Title: DUF1161 domain-containing protein (PA0039), Pseudomonas aeruginosa

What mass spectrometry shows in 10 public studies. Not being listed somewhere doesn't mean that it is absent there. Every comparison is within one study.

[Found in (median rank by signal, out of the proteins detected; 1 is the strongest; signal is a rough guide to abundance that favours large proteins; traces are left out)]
cultured cells (Pseudomonas aeruginosa with Pseudomonas phage phiKZ) | no. 620 of 3300 (1 study)
cultured cells | no. 640 of 2800 (7 studies, 170 to 2000)

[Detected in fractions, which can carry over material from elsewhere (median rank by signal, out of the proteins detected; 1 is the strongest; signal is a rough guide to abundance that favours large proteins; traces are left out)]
cultured cells, soluble fraction | no. 290 of 2200 (1 study)
cultured cells, cell surface | no. 190 of 930 (1 study)

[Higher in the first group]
Pseudomonas aeruginosa clinical isolate LESB58 grown in cation-adjusted Mueller-Hinton broth; hydrogen peroxide (2 h) vs untreated 2 h control: 1.8× (n=4)

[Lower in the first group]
Pseudomonas aeruginosa clinical isolate LESB58 grown in cation-adjusted Mueller-Hinton broth; carbenicillin (4 h) vs untreated 4 h control: 4.5× (n=4)

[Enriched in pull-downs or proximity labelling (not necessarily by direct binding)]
probe-labelled, biotin-enriched proteins from Pseudomonas aeruginosa PAO1 cells; heme probe IW02 vs DMSO: 11× (n=4)